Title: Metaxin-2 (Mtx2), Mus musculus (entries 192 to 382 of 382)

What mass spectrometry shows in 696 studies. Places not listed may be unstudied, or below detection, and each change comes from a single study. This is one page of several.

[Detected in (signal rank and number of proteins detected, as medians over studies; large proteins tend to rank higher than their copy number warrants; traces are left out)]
- spleen T cells; #1700 of 3300 (1 study)
- morula; #2000 of 4300 (2 studies, 1300 to 2700)
- pluripotent stem cells; #2500 of 7000 (1 study)
- E0771 cells; #2400 of 6000 (1 study)
- CLU177 cells; #2000 of 4100 (1 study)
- MutuDC cells; #2500 of 6400 (1 study)
- Hepa 1-6 cells; #2400 of 6100 (2 studies, 1600 to 3200)
- head; #2300 of 5800 (1 study)
- embryo head; #2600 of 7400 (1 study)
- astrocytes; #2600 of 6800 (2 studies, 1100 to 4100)
- Paneth cells (Mus musculus with Salmonella enterica); #2100 of 4600 (1 study)
- podocytes; #2300 of 5500 (2 studies, 99 to 4500)
- embryonic stem cells; #2200 of 5000 (25 studies, middle half 1400 to 2700)
- late 2-cell embryo; #2300 of 5200 (2 studies, 1900 to 2600)
- AML cells; #2400 of 5600 (1 study)
- subcutaneous adipose tissue; #2500 of 6200 (2 studies, 2100 to 2800)
- 4-cell embryo; #1400 of 2000 (3 studies, 870 to 2500)
- aortic root; #1600 of 2400 (1 study)
- J774A.1 cells; #2400 of 5900 (1 study)
- MII oocytes; #2300 of 5200 (3 studies, 1600 to 2400)
- RAW264.7 cells; #2400 of 5500 (2 studies, 2100 to 2600)
- cortical GFP-negative cells; #2200 of 4700 (1 study)
- CGR8 cells; #2500 of 6000 (1 study)
- intestine; #2800 of 7600 (3 studies, 2700 to 4300)
- paw skin; #2700 of 6900 (2 studies, 2200 to 3300)
- sciatic nerve; #2600 of 6400 (5 studies, 2000 to 3400)
- NIH-3T3 cells; #2300 of 4900 (5 studies, 810 to 3800)
- colon; #2100 of 3900 (9 studies, middle half 1800 to 2400)
- cerebral microvessels; #1600 of 2300 (1 study)
- bone marrow inflammatory monocytes; #2700 of 6700 (1 study)
- somites; #2900 of 7500 (1 study)
- ML-1 cells; #2800 of 7000 (1 study)
- cytotoxic T cells; #2800 of 6700 (4 studies, 2500 to 3000)
- alveolar type 2 cells; #2100 of 3700 (1 study)
- CD8+ T cells; #2800 of 6800 (10 studies, middle half 2400 to 2900)
- cardiac outflow tract; #2700 of 6200 (1 study)
- GT1-7 cells; #2100 of 3700 (1 study)
- lung; #2600 of 5800 (17 studies, middle half 1900 to 3300)
- calvarial osteoblasts; #2400 of 4800 (1 study)
- immortalized bone marrow-derived macrophages; #2400 of 5100 (3 studies, 100 to 3000)
- spermatogonia; #2900 of 7300 (1 study)
- visceral adipose tissue; #2700 of 6300 (2 studies, 2700 to 2800)
- peritoneal exudate cells; #2400 of 4700 (1 study)
- cultured microglia; #2900 of 7000 (1 study)
- muscle satellite cells; #1800 of 2700 (1 study)
- anterior presomitic mesoderm; #3000 of 7500 (1 study)
- mammary tumor cells; #1800 of 2700 (1 study)
- colon (Mus musculus with Citrobacter rodentium); #2400 of 4700 (1 study)
- posterior presomitic mesoderm; #3000 of 7400 (1 study)
- immortalized macrophages; #2500 of 4900 (1 study)
- sublingual gland; #2200 of 3900 (1 study)
- cortical thymic epithelial cells; #1900 of 2900 (1 study)
- spleen; #3100 of 7500 (9 studies, middle half 2800 to 3300)
- late 1-cell embryo; #2600 of 5200 (2 studies, 2400 to 2900)
- muscle stem cells; #2800 of 5900 (2 studies, 2100 to 3400)
- C2C12 cells; #2800 of 6100 (2 studies, 2100 to 3600)
- Hoxb8 progenitor cells; #2600 of 4800 (1 study)
- bone marrow; #2900 of 6200 (3 studies, 890 to 3800)
- spinal cord macrophages; #3500 of 8400 (1 study)
- bone marrow pro/pre-B cells; #2600 of 4200 (1 study)
- B16-F10 cells; #3400 of 7400 (1 study)
- preCFU-E bone marrow progenitors; #2700 of 4400 (1 study)
- forearm bone; #3200 of 6400 (1 study)
- thoracic aorta; #3600 of 7900 (1 study)
- lung adenocarcinoma cells; #3100 of 5500 (1 study)
- cancer-associated fibroblasts; #3100 of 5500 (1 study)
- NCU10K cells; #2500 of 3600 (1 study)
- Hoxb8-derived neutrophils; #2600 of 3900 (1 study)
- fetal liver HSPCs; #2600 of 3800 (1 study)
- pericytes; #3000 of 5000 (1 study)
- MEF cells; #3100 of 5100 (1 study)
- pelvis; #3500 of 6100 (1 study)
- liver sinusoidal endothelial cells; #3600 of 6500 (1 study)
- femur; #3700 of 6200 (1 study)
- mast cells; #4100 of 6600 (1 study)
- NSC-34 cells; #4200 of 6300 (1 study)
- N9 microglia; #4400 of 6300 (1 study)

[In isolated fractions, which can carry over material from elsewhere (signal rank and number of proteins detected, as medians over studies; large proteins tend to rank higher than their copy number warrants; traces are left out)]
- heart, membranes; #240 of 3800 (2 studies, 200 to 280)
- heart, mitochondria; #180 of 1200 (10 studies, middle half 160 to 200)
- brown adipose tissue, mitochondria; #180 of 1100 (5 studies, 160 to 330)
- embryonic fibroblasts, chromatin gradient fraction 5; #150 of 570 (1 study)
- kidney, mitochondria; #250 of 1600 (1 study)
- brain, mitochondria; #310 of 2400 (3 studies, 180 to 360)
- prefrontal cortex, synaptic membranes; #360 of 3100 (1 study)
- skeletal muscle, mitochondria; #220 of 1000 (1 study)
- embryonic fibroblasts, chromatin gradient fraction 3; #220 of 990 (1 study)
- cerebral cortex, synaptosomes; #610 of 6400 (2 studies, 520 to 690)
- brown adipocytes, mitochondria; #480 of 3200 (1 study)
- cortical neuron soma, soma; #640 of 5800 (1 study)
- striatum, synaptic membranes; #440 of 2700 (2 studies, 430 to 450)
- kidney tubular epithelial cells, mitochondria; #320 of 1400 (1 study)
- liver, mitochondria; #450 of 2000 (2 studies, 390 to 500)
- neocortex, polysomes; #440 of 2000 (1 study)
- frontal cortex, synaptosomes; #550 of 3000 (1 study)
- hippocampus, synaptosomes; #700 of 4800 (5 studies, 270 to 1200)
- cortical neuron neurites, neurites; #730 of 4500 (1 study)
- GT1-7 cells, light organelle pellet; #650 of 3500 (1 study)
- brain, synaptic vesicles; #630 of 3100 (1 study)
- brain, membranes; #750 of 3900 (3 studies, 550 to 770)
- neocortex, 80S ribosomes; #600 of 2200 (1 study)
- embryonic stem cells, nucleus; #1100 of 6700 (1 study)
- hippocampus, synaptic membranes; #700 of 2900 (1 study)
- cerebellum, synaptic membranes; #740 of 3000 (1 study)
- liver, membranes; #690 of 2400 (1 study)
- GT1-7 cells, mitochondria; #830 of 3400 (1 study)
- spinal cord, insoluble fraction; #900 of 3800 (1 study)
- kidney, nuclear extract; #1300 of 7200 (1 study)
- striatum, synaptosomes; #1300 of 7800 (1 study)
- cerebral cortex, synaptoneurosomes; #1100 of 5500 (2 studies, 670 to 1600)
- synaptosomes; #850 of 3000 (1 study)
- inferior colliculus, synaptosome-enriched P2 fraction; #1100 of 4700 (1 study)
- C2C12 cells, nucleus; #1200 of 5800 (1 study)
- brain and spinal cord, myelin; #1100 of 4400 (1 study)
- retina, membranes; #1100 of 4200 (1 study)
- liver, nuclear extract; #1500 of 6500 (1 study)
- stem cells, chromatin; #1300 of 4300 (1 study)
- brain microvessels, microvascular fragments; #2100 of 9100 (1 study)
- bone marrow, membranes; #2100 of 8900 (1 study)
- liver, cytoplasm; #1900 of 6600 (1 study)
- cerebral cortex, cytosol; #2100 of 8200 (1 study)
- lung, nuclear extract; #2200 of 7400 (1 study)

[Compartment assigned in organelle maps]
- mitochondrion; cortical neurons, primary neurons, liver, E14TG2a cells, RAW264.7 cells

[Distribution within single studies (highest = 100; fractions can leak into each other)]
- heart mitochondria 100, brown adipose tissue mitochondria 84, kidney mitochondria 64, liver mitochondria 34
- right ventricle 100, left atrium 49, right atrium 35, left ventricle 34
- spleen 100, cerebellum 46, skeletal muscle 34, liver 26, down to kidney 16
- kidney 100, lung 19, spleen 5
- BV-2 cells 100, microglia 64, cultured microglia 33
- heart 100, brain 32, kidney 22, gonadal adipose tissue 21, down to bone marrow 6
- dorsal spinal cord 100, dorsal root ganglion 55, paw skin 38, sciatic nerve 19
- fractions of 4T1 cells: blebbisomes 100, motile vesicles 67, 2800 g pellet 45, large extracellular vesicles 9, down to small extracellular vesicles 2

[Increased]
- biceps femoris muscle of young mice | voluntary wheel running vs sedentary, female mice at ZT4 | 2× (n=3)
- brain of C57BL/6J mice | 4 weeks vs 1 week of age | 2.2× (n=9)
- C2C12 mouse myoblast cells | Zbed6 knockout vs wild type | 1.6×
- cultured mouse cells with mutant ZNG1 vs cultured mouse cells with wild-type ZNG1 | ZNG1 mutant vs wild type, both with Beng50 | 1.5× (n=4)
- mouse embryonic fibroblasts and early iPSC colonies during reprogramming with Yamanaka factors | CYLD-deficient vs wild-type, day 3 of reprogramming | 1.7× (n=3)
- mouse embryonic fibroblasts and early iPSC colonies during reprogramming with Yamanaka factors | CYLD-deficient vs wild-type, day 4 of reprogramming | 1.9× (n=3)
- mouse EPP2 pancreatic cancer cells with doxycycline-induced Cas9 | Elp3 knockout vs control, both with 50 nM rapamycin | 1.7× (n=5)
- mouse EPP2 pancreatic cancer cells with doxycycline-induced Cas9 | 50 nM rapamycin (40 h) vs DMSO in Elp3 knockout cells | 1.7× (n=5)
- gastrocnemius muscle of adult male mice | COX10 knockout vs wild type | 2.8× (n=3)
- kidney of C57BL/6J mice | 4 weeks vs 1 week of age | 2.7× (n=10)
- whole lenses of postnatal day 1 C57BL/6J mice vs whole lenses of embryonic day 15.5 C57BL/6J mice | postnatal day 1 vs embryonic day 15.5, wild type | 1.4× (n=3)
- liver tissue of adult male C57BL/6N mice on a high-fat diet | IMT vs vehicle, both on a high-fat diet | 1.8× (n=3)
- oocyte-like cells (mini-oocytes) induced in culture from mouse embryonic stem cells vs fully grown oocytes collected from ovaries of mice | 4F mini-oocytes (day 21) vs in vivo fully grown oocytes | 1.6× (n=3)
- primary hepatocytes isolated from liver of adult male C57BL/6NTac mice and 2D-cultured vs liver of adult male C57BL/6NTac mice | 24 h 2D culture of primary hepatocytes vs whole liver | 2.6× (n=8)
- quadriceps muscle of young mice | voluntary wheel running vs sedentary, female mice at ZT16 | 1.7× (n=3)
- subcutaneous white adipose tissue of male C57BL/6J mice | cold (5 °C) vs thermoneutral (30 °C), 3 weeks | 3.2× (n=5)
- superior mesenteric artery of 14-week-old mice | smooth muscle-specific LRP1 knockout vs wild type | 1.6× (n=4)
- testis of six-week-old male C57 mice | NHWD870 (4 mg/kg, 3 weeks) vs untreated | 2.5× (n=3)
- white adipose tissue of mice | 5% protein vs 20% protein diet, both high-carbohydrate, wild type | 2× (n=4)

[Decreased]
- 3T3-L1 adipocytes differentiated in culture | Lactobacillus reuteri lysate vs untreated, day 8 of differentiation | 2.3× (n=4)
- primary B cells from mouse lymph nodes | activated vs naive | 1.8× (n=3)
- blastocysts from C57BL/6J female x PWK/PhJ male mice, cultured in vitro from 8-cell embryos vs full-grown oocytes of C57BL/6J female mice | blastocyst vs full-grown oocyte | 1.5× (n=2)
- bone marrow-derived macrophages from mice | LPS (48 h) vs untreated, wild type | 5.1× (n=3)
- EpCAM+ colonic epithelial cells sorted from distal colon of C57BL/6 mice | wild-type C. rodentium-attached cells (6 dpi) vs uninfected | 1.6× (n=3)
- EpCAM+ colonic epithelial cells sorted from distal colon of C57BL/6 mice | CRM12 C. rodentium-attached cells (6 dpi) vs uninfected | 1.4× (n=3)
- mouse E14Tg2a embryonic stem cells | 2iL to serum/LIF for 7 days vs 2iL | 1.6× (n=3)
- epididymal visceral white adipose tissue of mice | 4 weeks high-fat diet then 4 weeks chow vs 8 weeks regular chow | 1.8× (n=5)
- intestinal epithelial cells isolated from the colon of mice | wild-type Citrobacter rodentium infection vs uninfected | 1.4× (n=2)
- kidney of adult mice | unilateral ureteral obstruction vs sham operation | 20× (n=5)
- cultured primary mouse mast cells | IL-4 vs untreated | 1.9× (n=4)
- cultured primary mouse mast cells | IgE and IL-4 vs untreated | 2× (n=4)
- cultured primary mouse mast cells | IgE and IL-33 vs untreated | 2.5× (n=4)
- cultured primary mouse mast cells | IL-4 and IL-33 vs untreated | 2.7× (n=4)
- cultured primary mouse mast cells | IgE, IL-4 and IL-33 vs untreated | 2.3× (n=4)
- polysome fraction from neocortex of CD-1 mice | E17 vs E15.5 | 2× (n=3)
- right ventricle of mice | Pkp2 conditional knockout vs control | 1.8× (n=5)

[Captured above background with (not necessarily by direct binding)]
- biotin-labeled proteins enriched from mouse cerebellum after in vivo photo-proximity labeling with GRID2 nanobody Nb381-DBF and labeling reagent 2 | light irradiation (50 mA) vs 0 mA | 2.4× (n=2)
- hearts of adult mice | anti-Yap IP vs IgG control IP | 6.8× (n=8)
- streptavidin pull-downs of mitochondrial proximity-labeled proteins from dissociated kidney cells of healthy C57BL/6 mice | photocatalyst CAT-S labeling vs no-catalyst control | 3.3× (n=3)
- anti-FLAG pull-downs from cultured mouse primary neurons | FLAG-Egr1-uORF pull-down vs NIF control pull-down, with 1 h cLTP | 2.2× (n=3)

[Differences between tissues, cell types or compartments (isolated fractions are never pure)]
- extracellular vesicles from mouse 4T1 breast cancer cells | MoVes vs small EVs | 40× higher (n=3)
- extracellular vesicles from mouse 4T1 breast cancer cells | MoVes vs large EVs | 6.2× higher (n=3)
- Mus musculus brain | MDVs vs parental mitochondria, PINK1 knockout | 7.3× lower (n=3)
- Mus musculus | GFP-positive interneurons vs GFP-negative cells, both sham | 1.8× lower (n=6)
- Mus musculus | dorsal spinal cord vs dorsal root ganglia | 1.8× higher (n=6)
- Mus musculus mitochondria | heart vs skeletal muscle mitochondria, fed | 3.3× higher (n=5)
- Mus musculus mitochondria | kidney vs liver | 2× higher (n=5)
- Mus musculus | kidney vs brain | 1.3× higher (n=2)
- Mus musculus nuclear extract | kidney vs liver, ZT7 | 2.1× higher (n=3)
- Mus musculus nuclear extract | kidney vs liver, ZT10 | 1.8× higher (n=3)
- Mus musculus mitochondria | liver vs heart | 3× lower (n=5)
- Mus musculus | lung vs kidney | 6.2× lower (n=3)
- Mus musculus nuclear extract | lung vs liver, ZT10 | 2.2× lower (n=3)
- Mus musculus | sorted mast cells vs total peritoneal exudate cells | 1.9× higher (n=6)
- Mus musculus | preCFU-E vs preMegE, both wild type | 1.6× higher (n=3)
- Mus musculus | outer nuclear layer vs photoreceptor segments, in control mice | 5.5× lower (n=6)
- heart tissue of mice | right atrium vs right ventricle | 2.8× lower (n=3)
- myosin-heavy-chain-immunolabeled, laser-microdissected skeletal muscle fibers from soleus and tibialis anterior of wild-type mice | type IIb vs type I fibers | 3.2× lower (n=15)
- myosin-heavy-chain-immunolabeled, laser-microdissected skeletal muscle fibers from soleus and tibialis anterior of wild-type mice | type IIx vs type IIb fibers | 3.3× higher (n=13)
- Mus musculus | epithelial cell-enriched fraction vs whole jejunum tissue | 1.6× higher (n=9)
- Mus musculus | telencephalon vs cerebellum | 1.9× lower (n=4)